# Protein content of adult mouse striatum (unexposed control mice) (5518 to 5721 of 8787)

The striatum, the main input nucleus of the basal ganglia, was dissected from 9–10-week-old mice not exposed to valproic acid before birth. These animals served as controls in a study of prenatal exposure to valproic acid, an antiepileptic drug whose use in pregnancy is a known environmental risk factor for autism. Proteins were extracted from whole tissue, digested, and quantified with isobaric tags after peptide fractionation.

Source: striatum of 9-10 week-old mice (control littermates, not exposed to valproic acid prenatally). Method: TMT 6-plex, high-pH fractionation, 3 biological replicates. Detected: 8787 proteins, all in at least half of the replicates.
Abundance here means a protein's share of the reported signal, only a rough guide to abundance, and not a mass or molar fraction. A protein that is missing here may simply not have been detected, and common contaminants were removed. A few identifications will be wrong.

5518. Nvl [Q9DBY8]  26 ppm
5519. Phlda3 [Q9WV95]  26 ppm
5520. Polr2g [P62488]  26 ppm
5521. Mtmr10 [Q7TPM9]  26 ppm
5522. Lrfn1 [Q2WF71]  26 ppm
5523. Q3TQI7, Splicing factor C9orf78 homolog  26 ppm
5524. Ercc2 [O08811]  26 ppm
5525. Colec12 [Q8K4Q8]  26 ppm
5526. Trim35 [Q8C006]  26 ppm
5527. Unc119 [Q9Z2R6]  26 ppm
5528. Il6st [Q00560]  26 ppm
5529. Sema6d [Q76KF0]  26 ppm
5530. Dph5 [Q9CWQ0]  26 ppm
5531. Ehmt2 [Q9Z148]  26 ppm
5532. Pxdn [Q3UQ28]  26 ppm
5533. Znf622 [Q91VY9]  26 ppm
5534. Slc38a2 [Q8CFE6]  26 ppm
5535. Ca10 [P61215]  26 ppm
5536. Timm8a1 [Q9WVA2]  26 ppm
5537. Alkbh8 [Q80Y20]  26 ppm
5538. Ap5m1 [Q8BJ63]  26 ppm
5539. Psmd10 [Q9Z2X2]  26 ppm
5540. Tns3 [Q5SSZ5]  26 ppm
5541. Ptpn2 [Q06180]  26 ppm
5542. Tmem209 [Q8BRG8]  26 ppm
5543. Ubr7 [Q8BU04]  26 ppm
5544. Timmdc1 [Q8BUY5]  26 ppm
5545. Rabepk [Q8VCH5]  26 ppm
5546. Spock1 [Q62288]  26 ppm
5547. Eif2ak2 [Q03963]  26 ppm
5548. Ppp1r3g [Q9CW07]  26 ppm
5549. Nmd3 [Q99L48]  26 ppm
5550. Ctdspl2 [Q8BG15]  26 ppm
5551. Ralgps1 [A2AR50]  26 ppm
5552. Sike1 [Q9CPR7]  26 ppm
5553. Riox1 [Q9JJF3]  26 ppm
5554. Bmi1 [P25916]  26 ppm
5555. Ssr1 [Q9CY50]  26 ppm
5556. Nfu1 [Q9QZ23]  26 ppm
5557. Pcf11 [G3X9Z4]  26 ppm
5558. Dcp1a [Q91YD3]  26 ppm
5559. B3gat3 [P58158]  26 ppm
5560. Srsf9 [Q9D0B0]  26 ppm
5561. Cdip1 [Q9DB75]  26 ppm
5562. Ppcs [Q8VDG5]  26 ppm
5563. Fgd1 [P52734]  26 ppm
5564. Rbm8a [Q9CWZ3]  26 ppm
5565. Lamtor2 [Q9JHS3]  26 ppm
5566. Atf7ip [Q7TT18]  26 ppm
5567. Slc25a40 [Q8BGP6]  26 ppm
5568. Kctd10 [Q922M3]  26 ppm
5569. TCAIM [Q66JZ4]  26 ppm
5570. Abhd14b [Q8VCR7]  26 ppm
5571. Znf385b [Q8BXJ8]  26 ppm
5572. Kif13a [Q9EQW7]  26 ppm
5573. Psme2 [P97372]  26 ppm
5574. Tes [P47226]  26 ppm
5575. Gstm2 [P15626]  26 ppm
5576. Ankrd11 [E9Q4F7]  26 ppm
5577. Ighmbp2 [P40694]  26 ppm
5578. Kcna3 [P16390]  26 ppm
5579. Spire2 [Q8K1S6]  26 ppm
5580. Scn3a [A2ASI5]  26 ppm
5581. Ppm1k [Q8BXN7]  26 ppm
5582. Tchp [Q3TVW5]  26 ppm
5583. Mpv17l [Q99MS3]  26 ppm
5584. Chchd7 [Q8K2Q5]  26 ppm
5585. Timm23 [Q9WTQ8]  26 ppm
5586. Acad10 [Q8K370]  26 ppm
5587. Plekha7 [Q3UIL6]  26 ppm
5588. Atg14 [Q8CDJ3]  26 ppm
5589. Dpcd [Q8BPA8]  25 ppm
5590. Clns1a [Q61189]  25 ppm
5591. Eral1 [Q9CZU4]  25 ppm
5592. Ubac2 [Q8R1K1]  25 ppm
5593. Abhd4 [Q8VD66]  25 ppm
5594. Hcls1 [P49710]  25 ppm
5595. Ptpn12 [P35831]  25 ppm
5596. Bysl [O54825]  25 ppm
5597. Myl4 [P09541]  25 ppm
5598. Inpp5k [Q8C5L6]  25 ppm
5599. Coro6 [Q920M5]  25 ppm
5600. Rc3h2 [P0C090]  25 ppm
5601. Ccdc12 [Q8R344]  25 ppm
5602. Kdm2a [P59997]  25 ppm
5603. Slitrk1 [Q810C1]  25 ppm
5604. Kank3 [Q9Z1P7]  25 ppm
5605. Chrm1 [P12657]  25 ppm
5606. Snx33 [Q4VAA7]  25 ppm
5607. Casc3 [Q8K3W3]  25 ppm
5608. Klhl9 [Q6ZPT1]  25 ppm
5609. Ecd [Q9CS74]  25 ppm
5610. Dhps [Q3TXU5]  25 ppm
5611. Nhsl3 [A2A7S8]  25 ppm
5612. Mlst8 [Q9DCJ1]  25 ppm
5613. Kcnd1 [Q03719]  25 ppm
5614. Ift172 [Q6VH22]  25 ppm
5615. Smg9 [Q9DB90]  25 ppm
5616. Zfand1 [Q8BFR6]  25 ppm
5617. Insyn2a [Q3USH1]  25 ppm
5618. Ap4b1 [Q9WV76]  25 ppm
5619. Ddx18 [Q8K363]  25 ppm
5620. Eif1 [P48024]  25 ppm
5621. Hrh1 [P70174]  25 ppm
5622. Lemd2 [Q6DVA0]  25 ppm
5623. Usp22 [Q5DU02]  25 ppm
5624. Fbxl17 [Q9QZN1]  25 ppm
5625. Rfc2 [Q9WUK4]  25 ppm
5626. Kbtbd3 [Q8BHI4]  25 ppm
5627. Gch1 [Q05915]  25 ppm
5628. Rer1 [Q9CQU3]  25 ppm
5629. Tmem177 [Q8BPE4]  25 ppm
5630. Rnf150 [Q5DTZ6]  25 ppm
5631. Rbm45 [Q8BHN5]  25 ppm
5632. Surf1 [P09925]  25 ppm
5633. Kdm5c [P41230]  25 ppm
5634. Tbc1d25 [A1A5B6]  25 ppm
5635. Bola3 [Q8CEI1]  25 ppm
5636. Npdc1 [Q64322]  25 ppm
5637. Dnal4 [Q9DCM4]  25 ppm
5638. Chsy3 [Q5DTK1]  25 ppm
5639. Uhrf2 [Q7TMI3]  25 ppm
5640. Rfc1 [P35601]  25 ppm
5641. Ercc1 [P07903]  25 ppm
5642. Csrp2 [P97314]  25 ppm
5643. Ubqln4 [Q99NB8]  25 ppm
5644. Bag4 [Q8CI61]  25 ppm
5645. Bloc1s4 [Q8VED2]  25 ppm
5646. Mre11 [Q61216]  25 ppm
5647. Rapgef3 [Q8VCC8]  25 ppm
5648. Cxxc1 [Q9CWW7]  25 ppm
5649. Elovl5 [Q8BHI7]  25 ppm
5650. Nbn [Q9R207]  25 ppm
5651. Kcnc2 [Q14B80]  25 ppm
5652. Apaf1 [O88879]  25 ppm
5653. Tfb1m [Q8JZM0]  25 ppm
5654. Sf3b6 [P59708]  25 ppm
5655. Eif2ak4 [Q9QZ05]  25 ppm
5656. Rfc4 [Q99J62]  25 ppm
5657. Ap4e1 [Q80V94]  25 ppm
5658. Tsc22d4 [Q9EQN3]  25 ppm
5659. Phc2 [Q9QWH1]  25 ppm
5660. Ccp110 [Q7TSH4]  25 ppm
5661. Mgrn1 [Q9D074]  25 ppm
5662. Alg9 [Q8VDI9]  25 ppm
5663. Pum3 [Q8BKS9]  25 ppm
5664. Fbxw5 [Q9QXW2]  25 ppm
5665. Rnf41 [Q8BH75]  25 ppm
5666. Frmd4b [Q920B0]  24 ppm
5667. Cd34 [Q64314]  24 ppm
5668. Gpc6 [Q9R087]  24 ppm
5669. Tlk2 [O55047]  24 ppm
5670. Rhbdf1 [Q6PIX5]  24 ppm
5671. Engase [Q8BX80]  24 ppm
5672. Sdc2 [P43407]  24 ppm
5673. Sf3b5 [Q923D4]  24 ppm
5674. Josd2 [Q9CR30]  24 ppm
5675. Dph7 [Q9CYU6]  24 ppm
5676. Mphosph8 [Q3TYA6]  24 ppm
5677. Vkorc1l1 [Q6TEK5]  24 ppm
5678. Nelfa [Q8BG30]  24 ppm
5679. Ttbk2 [Q3UVR3]  24 ppm
5680. Fam210b [Q9D8B6]  24 ppm
5681. Itgb5 [O70309]  24 ppm
5682. Mrps18c [Q8R2L5]  24 ppm
5683. Aldh1a7 [O35945]  24 ppm
5684. Ptprc [P06800]  24 ppm
5685. Nmnat1 [Q9EPA7]  24 ppm
5686. Ppp4r2 [Q0VGB7]  24 ppm
5687. Slc7a5 [Q9Z127]  24 ppm
5688. Stx2 [Q00262]  24 ppm
5689. Nat14 [Q8BVG8]  24 ppm
5690. Noa1 [Q9JJG9]  24 ppm
5691. Ednrb [P48302]  24 ppm
5692. Zhx1 [P70121]  24 ppm
5693. Brd1 [G5E8P1]  24 ppm
5694. Cmtm4 [Q8CJ61]  24 ppm
5695. Zrsr2-ps1 [Q64707]  24 ppm
5696. Eepd1 [Q3TGW2]  24 ppm
5697. Glipr2 [Q9CYL5]  24 ppm
5698. Kcnh3 [Q9WVJ0]  24 ppm
5699. Usp13 [Q5BKP2]  24 ppm
5700. Psmf1 [Q8BHL8]  24 ppm
5701. Zfand2b [Q91X58]  24 ppm
5702. Gjb1 [P28230]  24 ppm
5703. Znrd2 [P56873]  24 ppm
5704. Commd6 [Q3V4B5]  24 ppm
5705. Msh3 [P13705]  24 ppm
5706. Ufm1 [P61961]  24 ppm
5707. Lrrfip1 [Q3UZ39]  24 ppm
5708. Phkg2 [Q9DB30]  24 ppm
5709. Rb1 [P13405]  24 ppm
5710. Clptm1l [Q8BXA5]  24 ppm
5711. Polr3b [P59470]  24 ppm
5712. Carns1 [Q6ZPS2]  24 ppm
5713. Fam135b [Q9DAI6]  24 ppm
5714. Ssr3 [Q9DCF9]  24 ppm
5715. Gla [P51569]  24 ppm
5716. Nsd1 [O88491]  24 ppm
5717. Grwd1 [Q810D6]  24 ppm
5718. Mrps17 [Q9CQE3]  24 ppm
5719. Ttc9b [Q9D6E4]  24 ppm
5720. Arhgap17 [Q3UIA2]  24 ppm
5721. Cdkn2aipnl [Q9D211]  24 ppm